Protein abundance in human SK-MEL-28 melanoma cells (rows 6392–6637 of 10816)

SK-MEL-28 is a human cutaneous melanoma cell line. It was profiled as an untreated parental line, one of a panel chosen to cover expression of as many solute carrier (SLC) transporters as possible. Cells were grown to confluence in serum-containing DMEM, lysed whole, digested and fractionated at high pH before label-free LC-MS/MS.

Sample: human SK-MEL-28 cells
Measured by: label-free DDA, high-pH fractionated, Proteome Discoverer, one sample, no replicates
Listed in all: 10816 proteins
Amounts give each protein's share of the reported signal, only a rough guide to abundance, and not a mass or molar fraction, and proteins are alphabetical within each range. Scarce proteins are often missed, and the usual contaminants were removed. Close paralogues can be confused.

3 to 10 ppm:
gene	protein id	name
ABCB1	P08183	ATP-dependent translocase ABCB1
ACOX3	O15254	Peroxisomal acyl-coenzyme A oxidase 3
ADGRL2	O95490	Adhesion G protein-coupled receptor L2
AFF1	P51825	AF4/FMR2 family member 1
AGTPBP1	Q9UPW5	Cytosolic carboxypeptidase 1
ALKBH7	Q9BT30	Alpha-ketoglutarate-dependent dioxygenase alkB homolog 7, mitochondrial
AMACR	Q9UHK6	Alpha-methylacyl-CoA racemase
AMOTL2	Q9Y2J4	Angiomotin-like protein 2
ANGEL1	Q9UNK9	Protein angel homolog 1
ANGEL2	Q5VTE6	Protein angel homolog 2
ANKRD11	Q6UB99	Ankyrin repeat domain-containing protein 11
ANKRD12	Q6UB98	Ankyrin repeat domain-containing protein 12
APOBEC3G	Q9HC16	DNA dC->dU-editing enzyme APOBEC-3G
ARHGEF39	Q8N4T4	Rho guanine nucleotide exchange factor 39
ARID4A	P29374	AT-rich interactive domain-containing protein 4A
ARVCF	O00192	Splicing regulator ARVCF
ASH1L	Q9NR48	Histone-lysine N-methyltransferase ASH1L
ATP8B1	O43520	Phospholipid-transporting ATPase IC
ATRAID	Q6UW56	All-trans retinoic acid-induced differentiation factor
ATXN1	P54253	Ataxin-1
BANP	Q8N9N5	Protein BANP
BIN3	Q9NQY0	Bridging integrator 3
BLOC1S2	Q6QNY1	Biogenesis of lysosome-related organelles complex 1 subunit 2
BMPR2	Q13873	Bone morphogenetic protein receptor type-2
BOLA1	Q9Y3E2	BolA-like protein 1
BRF1	Q92994	Transcription factor IIIB 90 kDa subunit
BRIP1	Q9BX63	Fanconi anemia group J protein
BRMS1L	Q5PSV4	Breast cancer metastasis-suppressor 1-like protein
BST2	Q10589	Bone marrow stromal antigen 2
C12orf57	Q99622	Protein C10
C18orf21	Q32NC0	UPF0711 protein C18orf21
C1orf52	Q8N6N3	UPF0690 protein C1orf52
C3orf38	Q5JPI3	Uncharacterized protein C3orf38
C4A	P0C0L4	Complement C4-A
C6orf132	Q5T0Z8	Uncharacterized protein C6orf132
CACUL1	Q86Y37	CDK2-associated and cullin domain-containing protein 1
CARD8	Q9Y2G2	Caspase recruitment domain-containing protein 8
CBX6	O95503	Chromobox protein homolog 6
CCDC14	Q49A88	Coiled-coil domain-containing protein 14
CCM2	Q9BSQ5	Cerebral cavernous malformations 2 protein
CDCA7L	Q96GN5	Cell division cycle-associated 7-like protein
CDK11B	P21127	Cyclin-dependent kinase 11B
CENPO	Q9BU64	Centromere protein O
CETN3	O15182	Centrin-3
CHKB	Q9Y259	Choline/ethanolamine kinase
CHPF2	Q9P2E5	Chondroitin sulfate glucuronyltransferase
CHSY3	Q70JA7	Chondroitin sulfate synthase 3
CINP	Q9BW66	Cyclin-dependent kinase 2-interacting protein
CLK1	P49759	Dual specificity protein kinase CLK1
CLYBL	Q8N0X4	Citramalyl-CoA lyase, mitochondrial
CMTM6	Q9NX76	CKLF-like MARVEL transmembrane domain-containing protein 6
CMTR2	Q8IYT2	Cap-specific mRNA (nucleoside-2'-O-)-methyltransferase 2
CNST	Q6PJW8	Consortin
COL6A1	P12109	Collagen alpha-1(VI) chain
COMMD2	Q86X83	COMM domain-containing protein 2
COX11	Q9Y6N1	Cytochrome c oxidase assembly protein COX11, mitochondrial
COX15	Q7KZN9	Heme A synthase COX15
CPEB4	Q17RY0	Cytoplasmic polyadenylation element-binding protein 4
CRTC2	Q53ET0	CREB-regulated transcription coactivator 2
CTDSP1	Q9GZU7	Carboxy-terminal domain RNA polymerase II polypeptide A small phosphatase 1
CTDSPL2	Q05D32	CTD small phosphatase-like protein 2
CYTH1	Q15438	Cytohesin-1
DCAKD	Q8WVC6	Dephospho-CoA kinase domain-containing protein
DCP1B	Q8IZD4	mRNA-decapping enzyme 1B
DERL2	Q9GZP9	Derlin-2
DGKZ	Q13574	Diacylglycerol kinase zeta
DTNB	O60941	Dystrobrevin beta
E2F4	Q16254	Transcription factor E2F4
EEIG2	Q5T8I3	EEIG family member 2
EIF1AD	Q8N9N8	Probable RNA-binding protein EIF1AD
EMC6	Q9BV81	ER membrane protein complex subunit 6
ERN1	O75460	Serine/threonine-protein kinase/endoribonuclease IRE1
ETS1	P14921	Protein C-ets-1
EXO1	Q9UQ84	Exonuclease 1
FAM120C	Q9NX05	Constitutive coactivator of PPAR-gamma-like protein 2
FAM210B	Q96KR6	Protein FAM210B, mitochondrial
FAM76B	Q5HYJ3	Protein FAM76B
FAM98C	Q17RN3	Protein FAM98C
FBN1	P35555	Fibrillin-1
FBXL8	Q96CD0	F-box/LRR-repeat protein 8
FBXO28	Q9NVF7	F-box only protein 28
FLCN	Q8NFG4	Folliculin
FZD2	Q14332	Frizzled-2
GAMT	Q14353	Guanidinoacetate N-methyltransferase
GAS8	O95995	Dynein regulatory complex subunit 4
GATA6	Q92908	Transcription factor GATA-6
GBP2	P32456	Guanylate-binding protein 2
GEMIN7	Q9H840	Gem-associated protein 7
GGT1	P19440	Glutathione hydrolase 1 proenzyme
GHITM	Q9H3K2	Growth hormone-inducible transmembrane protein
GOLT1B	Q9Y3E0	Vesicle transport protein GOT1B
GPS2	Q13227	G protein pathway suppressor 2
GYG2	O15488	Glycogenin-2
HENMT1	Q5T8I9	Small RNA 2'-O-methyltransferase
HID1	Q8IV36	Protein HID1
HMCN1	Q96RW7	Hemicentin-1
HPDL	Q96IR7	4-hydroxyphenylpyruvate dioxygenase-like protein
IFIT3	O14879	Interferon-induced protein with tetratricopeptide repeats 3
IFNAR2	P48551	Interferon alpha/beta receptor 2
INPP5D	Q92835	Phosphatidylinositol 3,4,5-trisphosphate 5-phosphatase 1
IQSEC2	Q5JU85	IQ motif and SEC7 domain-containing protein 2
JARID2	Q92833	Protein Jumonji
JTB	O76095	Protein JTB
KLF16	Q9BXK1	Krueppel-like factor 16
KLHDC4	Q8TBB5	Kelch domain-containing protein 4
KPTN	Q9Y664	KICSTOR complex protein kaptin
KRIT1	O00522	Krev interaction trapped protein 1
L3MBTL2	Q969R5	Lethal(3)malignant brain tumor-like protein 2
LAMA4	Q16363	Laminin subunit alpha-4
LDHD	Q86WU2	Probable D-lactate dehydrogenase, mitochondrial
LETMD1	Q6P1Q0	LETM1 domain-containing protein 1
LIAS	O43766	Lipoyl synthase, mitochondrial
LIN28B	Q6ZN17	Protein lin-28 homolog B
LPAR1	Q92633	Lysophosphatidic acid receptor 1
LRP6	O75581	Low-density lipoprotein receptor-related protein 6
LYN	P07948	Tyrosine-protein kinase Lyn
MAP3K11	Q16584	Mitogen-activated protein kinase kinase kinase 11
MAPDA	Q6DHV7	N6-Methyl-AMP deaminase
MAPK8	P45983	Mitogen-activated protein kinase 8
MCFD2	Q8NI22	Multiple coagulation factor deficiency protein 2
MCL1	Q07820	Induced myeloid leukemia cell differentiation protein Mcl-1
MCM10	Q7L590	Protein MCM10 homolog
MDFIC	Q9P1T7	MyoD family inhibitor domain-containing protein
MIS18A	Q9NYP9	Protein Mis18-alpha
MMP24OS	A0A0U1RRL7	Protein MMP24OS
MOB3A	Q96BX8	MOB kinase activator 3A
MOSPD1	Q9UJG1	Motile sperm domain-containing protein 1
MPV17	P39210	Mitochondrial inner membrane protein Mpv17
MRFAP1	Q9Y605	MORF4 family-associated protein 1
MRGBP	Q9NV56	MRG/MORF4L-binding protein
MRM2	Q9UI43	rRNA methyltransferase 2, mitochondrial
MRPL10	Q7Z7H8	Large ribosomal subunit protein uL10m
MRPL32	Q9BYC8	Large ribosomal subunit protein bL32m
MTERF4	Q7Z6M4	Transcription termination factor 4, mitochondrial
MTFR1L	Q9H019	Mitochondrial fission regulator 1-like
MZT2B	Q6NZ67	Mitotic-spindle organizing protein 2B
NACC2	Q96BF6	Nucleus accumbens-associated protein 2
NADSYN1	Q6IA69	Glutamine-dependent NAD(+) synthetase
NAF1	Q96HR8	H/ACA ribonucleoprotein complex non-core subunit NAF1
NAPB	Q9H115	Beta-soluble NSF attachment protein
NBR1	Q14596	Next to BRCA1 gene 1 protein
NCKAP5L	Q9HCH0	Nck-associated protein 5-like
NCOA6	Q14686	Nuclear receptor coactivator 6
NDRG2	Q9UN36	Protein NDRG2
NDUFV3	P56181	NADH dehydrogenase [ubiquinone] flavoprotein 3, mitochondrial
NFYA	P23511	Nuclear transcription factor Y subunit alpha
NHLRC3	Q5JS37	NHL repeat-containing protein 3
NPHP3	Q7Z494	Nephrocystin-3
NSMAF	Q92636	Protein FAN
NUDT4	Q9NZJ9	Diphosphoinositol polyphosphate phosphohydrolase 2
OAS1	P00973	2'-5'-oligoadenylate synthase 1
PADI2	Q9Y2J8	Protein-arginine deiminase type-2
PAN2	Q504Q3	PAN2-PAN3 deadenylation complex catalytic subunit PAN2
PAXIP1	Q6ZW49	PAX-interacting protein 1
PCLAF	Q15004	PCNA-associated factor
PDZD8	Q8NEN9	PDZ domain-containing protein 8
PET100	P0DJ07	Protein PET100 homolog, mitochondrial
PEX16	Q9Y5Y5	Peroxisomal membrane protein PEX16
PHACTR2	O75167	Phosphatase and actin regulator 2
PITPNC1	Q9UKF7	Cytoplasmic phosphatidylinositol transfer protein 1
PJA2	O43164	E3 ubiquitin-protein ligase Praja-2
PLAAT3	P53816	Phospholipase A and acyltransferase 3
PLP1	P60201	Myelin proteolipid protein
PLXNA2	O75051	Plexin-A2
PMF1	Q6P1K2	Polyamine-modulated factor 1
POLR2I	P36954	DNA-directed RNA polymerase II subunit RPB9
POP5	Q969H6	Ribonuclease P/MRP protein subunit POP5
PRKCE	Q02156	Protein kinase C epsilon type
PRKD1	Q15139	Serine/threonine-protein kinase D1
PRKD3	O94806	Serine/threonine-protein kinase D3
PRKRIP1	Q9H875	PRKR-interacting protein 1
PRMT9	Q6P2P2	Protein arginine N-methyltransferase 9
PRR11	Q96HE9	Proline-rich protein 11
PRXL2C	Q7RTV5	Peroxiredoxin-like 2C
PSRC1	Q6PGN9	Proline/serine-rich coiled-coil protein 1
RAD51C	O43502	DNA repair protein RAD51 homolog 3
RAD51D	O75771	DNA repair protein RAD51 homolog 4
RAD54L2	Q9Y4B4	Helicase ARIP4
RAPGEF2	Q9Y4G8	Rap guanine nucleotide exchange factor 2
RBAK	Q9NYW8	RB-associated KRAB zinc finger protein
RBMX2	Q9Y388	RNA-binding motif protein, X-linked 2
RBP1	P09455	Retinol-binding protein 1
RGL2	O15211	Ral guanine nucleotide dissociation stimulator-like 2
RGP1	Q92546	RAB6A-GEF complex partner protein 2
RGS3	P49796	Regulator of G-protein signaling 3
RLIM	Q9NVW2	E3 ubiquitin-protein ligase RLIM
RNASEH2C	Q8TDP1	Ribonuclease H2 subunit C
RNASET2	O00584	Ribonuclease T2
RNF130	Q86XS8	E3 ubiquitin-protein ligase RNF130
RNF187	Q5TA31	E3 ubiquitin-protein ligase RNF187
RNPC3	Q96LT9	RNA-binding region-containing protein 3
ROGDI	Q9GZN7	Protein rogdi homolog
RRM2B	Q7LG56	Ribonucleoside-diphosphate reductase subunit M2 B
SCML2	Q9UQR0	Sex comb on midleg-like protein 2
SENP6	Q9GZR1	Sentrin-specific protease 6
SETD1B	Q9UPS6	Histone-lysine N-methyltransferase SETD1B
SH3PXD2B	A1X283	SH3 and PX domain-containing protein 2B
SHPRH	Q149N8	E3 ubiquitin-protein ligase SHPRH
SIAE	Q9HAT2	Sialate O-acetylesterase
SKA2	Q8WVK7	Spindle and kinetochore-associated protein 2
SLC15A4	Q8N697	Solute carrier family 15 member 4
SLC7A11	Q9UPY5	Cystine/glutamate transporter
SMAD5	Q99717	Mothers against decapentaplegic homolog 5
SNAP47	Q5SQN1	Synaptosomal-associated protein 47
SNX14	Q9Y5W7	Sorting nexin-14
SPIDR	Q14159	DNA repair-scaffolding protein
SRPX	P78539	Sushi repeat-containing protein SRPX
ST3GAL5	Q9UNP4	Lactosylceramide alpha-2,3-sialyltransferase
STK26	Q9P289	Serine/threonine-protein kinase 26
STX2	P32856	Syntaxin-2
SUMO3	P55854	Small ubiquitin-related modifier 3
SVIP	Q8NHG7	Small VCP/p97-interacting protein
SYNGR2	O43760	Synaptogyrin-2
TAF1C	Q15572	TATA box-binding protein-associated factor RNA polymerase I subunit C
TANGO6	Q9C0B7	Transport and Golgi organization protein 6 homolog
TATDN3	Q17R31	Deoxyribonuclease TATDN3
TBCEL	Q5QJ74	Tubulin-specific chaperone cofactor E-like protein
TCF7L2	Q9NQB0	Transcription factor 7-like 2
TEFM	Q96QE5	Transcription elongation factor, mitochondrial
TFCP2	Q12800	Alpha-globin transcription factor CP2
TFPT	P0C1Z6	TCF3 fusion partner
TLK1	Q9UKI8	Serine/threonine-protein kinase tousled-like 1
TMEM104	Q8NE00	Transmembrane protein 104
TMEM181	Q9P2C4	Transmembrane protein 181
TPM1	P09493	Tropomyosin alpha-1 chain
TRAPPC14	Q8WVR3	Trafficking protein particle complex subunit 14
TRIM62	Q9BVG3	E3 ubiquitin-protein ligase TRIM62
UBQLN2	Q9UHD9	Ubiquilin-2
UBXN2A	P68543	UBX domain-containing protein 2A
UST	Q9Y2C2	Uronyl 2-sulfotransferase
VMA22	Q96NT0	Vacuolar ATPase assembly protein VMA22
WBP4	O75554	WW domain-binding protein 4
WDR19	Q8NEZ3	WD repeat-containing protein 19
WDR73	Q6P4I2	Integrator complex assembly factor WDR73
WIPF2	Q8TF74	WAS/WASL-interacting protein family member 2
YBEY	P58557	Endoribonuclease YbeY
YIPF6	Q96EC8	Protein YIPF6
ZBED1	O96006	E3 SUMO-protein ligase ZBED1
ZBTB1	Q9Y2K1	Zinc finger and BTB domain-containing protein 1
ZFAND3	Q9H8U3	AN1-type zinc finger protein 3
ZFAND6	Q6FIF0	AN1-type zinc finger protein 6
ZNF143	P52747	Zinc finger protein 143
ZNF444	Q8N0Y2	Zinc finger protein 444
ZNF503	Q96F45	Zinc finger protein 503
ZNF711	Q9Y462	Zinc finger protein 711
ZNHIT2	Q9UHR6	Zinc finger HIT domain-containing protein 2